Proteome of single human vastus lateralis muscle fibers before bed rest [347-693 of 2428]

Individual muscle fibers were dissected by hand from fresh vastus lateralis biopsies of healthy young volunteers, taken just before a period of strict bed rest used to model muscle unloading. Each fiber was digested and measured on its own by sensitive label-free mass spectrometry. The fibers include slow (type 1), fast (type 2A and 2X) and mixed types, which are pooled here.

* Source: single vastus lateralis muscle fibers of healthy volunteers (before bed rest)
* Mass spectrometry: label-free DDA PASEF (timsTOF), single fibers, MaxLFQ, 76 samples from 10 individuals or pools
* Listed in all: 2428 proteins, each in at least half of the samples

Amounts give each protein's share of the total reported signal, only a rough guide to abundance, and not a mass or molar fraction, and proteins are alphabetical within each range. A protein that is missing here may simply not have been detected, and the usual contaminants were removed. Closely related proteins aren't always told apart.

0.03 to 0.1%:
ALDH4A1 [P30038]; ATP5MF [P56134]; CAPN3 [P20807]; CHCHD3 [Q9NX63]; DHX29 [Q7Z478]; DYNLL1/DYNLL2 [P63167]; FAM162A [Q96A26]; ITSN1 [Q15811]; LARP1 [Q6PKG0]; MYH9 [P35579]; MYLK2 [Q9H1R3]; OPA1 [O60313]; PRDX6 [P30041]; PRKAB2 [O43741]; SAR1B [Q9Y6B6]; SPTB [P11277]; TRAPPC8 [Q9Y2L5].

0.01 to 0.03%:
A2M [P01023]; AAMDC [Q9H7C9]; AARS1 [P49588]; ACADS [P16219]; ACOT13 [Q9NPJ3]; ACTG1 [P63261]; ACTR2 [P61160]; ADSL [P30566]; AHCY [P23526]; AHNAK2 [Q8IVF2].
AHSA1 [O95433]; AK2 [P54819]; AKAP9 [Q99996]; ALDH1A1 [P00352]; ALDH1B1 [P30837]; ALDH1L1 [O75891]; ALDH5A1 [P51649]; ALDH6A1 [Q02252]; ANXA11 [P50995]; ANXA7 [P20073].
APEH [P13798]; APOBEC2 [Q9Y235]; APOOL [Q6UXV4]; ARHGAP24 [Q8N264]; ARHGDIA [P52565]; ARHGEF40 [Q8TER5]; ATP1A1 [P05023]; ATP1B1 [P05026]; ATP2B1 [P20020]; ATP2B4 [P23634].
ATP5IF1 [Q9UII2]; ATP5ME [P56385]; ATP5MK [Q96IX5]; ATP5PO [P48047]; ATP6V1A [P38606]; BANF1 [O75531]; BPGM [P07738]; C1QBP [Q07021]; C3 [P01024]; CAB39 [Q9Y376].
CACNA1S [Q13698]; CACNA2D1 [P54289]; CACNB1 [Q02641]; CAMK2A [Q9UQM7]; CAMK2G [Q13555]; CAND2 [O75155]; CAPN7 [Q9Y6W3]; CAT [P04040]; CAV1 [Q03135]; CAVIN1 [Q6NZI2].
CCT2 [P78371]; CDC5L [Q99459]; CDH13 [P55290]; CES1 [P23141]; CIRBP [Q14011]; CMA1 [P23946]; CMBL [Q96DG6]; COL1A1 [P02452]; COPS2 [P61201]; COQ5 [Q5HYK3].
COQ6 [Q9Y2Z9]; CORO6 [Q6QEF8]; COX6B1 [P14854]; CPD [O75976]; CPT1B [Q92523]; CRYBG3 [Q68DQ2]; CRYZ [Q08257]; CSNK2A2 [P19784]; CSTB [P04080]; CTSD [P07339].
CTTN [Q14247]; CUL4B [Q13620]; CUL5 [Q93034]; CYB5B [O43169]; CYRIB [Q9NUQ9]; DAG1 [Q14118]; DCN [P07585]; DDB1 [Q16531]; DDX1 [Q92499]; DDX21 [Q9NR30].
DDX3X [A0A0D9SFB3]; DGLUCY [Q7Z3D6]; DIS3 [Q9Y2L1]; DST [Q03001]; DTNA [Q9Y4J8]; DUSP3 [P51452]; DYNC1LI1 [Q9Y6G9]; ECI2 [O75521]; EEA1 [Q15075]; EEF1D [P29692].
EEF1G [P26641]; EEF2 [P13639]; EHBP1 [Q8NDI1]; EIF3A [Q14152]; EIF4A1 [P60842]; EIF4A2 [Q14240]; EIF4G3 [O43432]; ELOC [Q15369]; EMC7 [Q9NPA0]; EML1 [O00423].
EPHX1 [P07099]; ETFB [P38117]; ETFDH [Q16134]; FABP5 [Q01469]; FAHD2A/FAHD2B [Q96GK7]; FGG [P02679]; FHL3 [Q13643]; FHOD1 [Q9Y613]; FKBP3 [Q00688]; FKBP4 [Q02790].
FLNA [P21333]; FLNB [O75369]; FUNDC2 [Q9BWH2]; GALK1 [P51570]; GCC2 [Q8IWJ2]; GFPT1 [Q06210]; GOLGA2 [Q08379]; GOLGA3 [Q08378]; GOLGB1 [Q14789]; GPD1L [Q8N335].
GPD2 [P43304]; GRB2 [P62993]; GRHPR [Q9UBQ7]; GSR [P00390]; GSTM2 [P28161]; GSTP1 [P09211]; H1-0 [P07305]; H2AC20/H2AC18/H2AC14/… [Q16777]; HAGH [Q16775]; HBD [P02042].
HCCS [P53701]; HEATR5A [Q86XA9]; HHATL [Q9HCP6]; HIBCH [Q6NVY1]; HINT1 [P49773]; HK1 [P19367]; HLA-B [P01889]; HMGN3 [Q15651]; HNRNPA2B1 [P22626]; HNRNPH1 [P31943].
HNRNPUL2 [Q1KMD3]; HPX [P02790]; HSP90AB2P [Q58FF8]; HSP90B1 [P14625]; HSPB2 [Q16082]; IARS2 [Q9NSE4]; IDE [P14735]; IDH3A [P50213]; IDH3B [O43837]; IGHG2 [P01859].
IGHG3 [P01860]; IPO5 [O00410]; JAK1 [P23458]; JPH1 [Q9HDC5]; JPH2 [Q9BR39]; JUP [P14923]; KGD4 [P82909]; KLHL22 [Q53GT1]; KLHL40 [Q2TBA0]; KNG1 [P01042].
LACTB [P83111]; LAMA2 [P24043]; LAMB2 [P55268]; LDHB [P07195]; LMNB1 [P20700]; LMNB2 [Q03252]; LMOD3 [Q0VAK6]; LRP1 [Q07954]; LRRC47 [Q8N1G4]; MACF1 [H3BPE1].
MACROD1 [Q9BQ69]; MADD [Q8WXG6]; MAOB [P27338]; METAP2 [P50579]; MFN2 [O95140]; MIA2 [Q96PC5]; MIA3 [Q5JRA6]; MLIP [Q5VWP3]; MPI [P34949]; MROH1 [Q8NDA8].
MSN [P26038]; MT-ATP8 [P03928]; MT-CO1 [P00395]; MT-ND4 [P03905]; MTCH2 [Q9Y6C9]; MUSTN1 [Q8IVN3]; MYH13 [Q9UKX3]; MYH6 [P13533]; MYO18A [Q92614]; MYOF [Q9NZM1].
MYOZ2 [Q9NPC6]; MYPN [Q86TC9]; NAA15 [Q9BXJ9]; NAV1 [Q8NEY1]; NBN [O60934]; NCBP1 [Q09161]; NDUFA12 [Q9UI09]; NDUFA6 [P56556]; NDUFA8 [P51970]; NDUFA9 [Q16795].
NDUFB11 [Q9NX14]; NDUFB5 [O43674]; NDUFB7 [P17568]; NDUFB8 [O95169]; NDUFS3 [O75489]; NDUFS6 [O75380]; NDUFS7 [O75251]; NDUFV3 [P56181]; NHEJ1 [Q9H9Q4]; NHERF1 [O14745].
NIBAN1 [Q9BZQ8]; NIPSNAP3B [Q9BS92]; NME2 [P22392]; NT5C3A [Q9H0P0]; NUDCD1 [Q96RS6]; OCIAD1 [Q9NX40]; ORM1 [P02763]; OXSM [Q9NWU1]; PA2G4 [Q9UQ80]; PACS1 [Q6VY07].
PAFAH1B3 [Q15102]; PARN [O95453]; PBXIP1 [Q96AQ6]; PC [P11498]; PCBP1 [Q15365]; PCMT1 [P22061]; PCNP [Q8WW12]; PCYOX1 [Q9UHG3]; PDCD11 [Q14690]; PDLIM1 [O00151].
PFN1 [P07737]; PGM5 [Q15124]; PHB1 [P35232]; PHB2 [Q99623]; PHKB [Q93100]; PHKG1 [Q16816]; PHLDB1 [Q86UU1]; PLCB3 [Q01970]; PLG [P00747]; PMPCA [Q10713].
PPP1R3A [Q16821]; PPP3CB [P16298]; PREB [Q9HCU5]; PREP [P48147]; PRH1 [P02810]; PRKAR1A [P10644]; PRKAR2A [P13861]; PRKDC [P78527]; PRPS1 [P60891]; PSMA3 [P25788].
PSMA5 [P28066]; PSMA6 [P60900]; PSMA7 [O14818]; PSMB1 [P20618]; PSMB5 [P28074]; PSMB7 [Q99436]; PSMC4 [P43686]; PSMC5 [P62195]; PSMD12 [O00232]; PSME1 [Q06323].
RAB10 [P61026]; RAB11B [Q15907]; RAB3GAP1 [Q15042]; RABEP1 [Q15276]; RHOA/RHOC [P61586]; ROCK1 [Q13464]; ROCK2 [O75116]; RPL13 [P26373]; RPL17 [P18621]; RPL23A [P62750].
RPL3L [Q92901]; RPL5 [P46777]; RPL7 [P18124]; RPL8 [P62917]; RPLP0/RPLP0P6 [P05388]; RPLP2 [P05387]; RPS18 [P62269]; RPS21 [P63220]; RPS3A [P61247]; RPS6 [P62753].
S100A1 [P23297]; S100A8 [P05109]; S100A9 [P06702]; SEC22B [O75396]; SERBP1 [Q8NC51]; SERPINB6 [P35237]; SERPINF1 [P36955]; SGCA [Q16586]; SIAE [Q9HAT2]; SKIC2 [Q15477].
SMCHD1 [A6NHR9]; SMG1 [Q96Q15]; SMPX [Q9UHP9]; SMTNL1 [A8MU46]; SMTNL2 [Q2TAL5]; SND1 [Q7KZF4]; SPTA1 [P02549]; SRCAP [Q6ZRS2]; SRP68 [Q9UHB9]; ST13/ST13P5/ST13P4 [P50502].
STBD1 [O95210]; STIP1 [P31948]; SYNE2 [Q8WXH0]; SYNPO [Q8N3V7]; TALDO1 [P37837]; TATDN1 [Q6P1N9]; TBL3 [Q12788]; TJP2 [Q9UDY2]; TLN1 [Q9Y490]; TMED2 [E7EQ72].
TMEM43 [Q9BTV4]; TPT1 [P13693]; TRAF6 [Q9Y4K3]; TRIP11 [Q15643]; TTR [P02766]; TUBB [P07437]; TXLNB [Q8N3L3]; TXN [P10599]; UBA1 [P22314]; UBR5 [O95071].
UFD1 [Q92890]; UGDH [O60701]; USP14 [P54578]; USP7 [Q93009]; VPS26A [O75436]; WDR1 [O75083]; WDR91 [A4D1P6]; YME1L1 [Q96TA2]; YWHAB [P31946]; YWHAH [Q04917].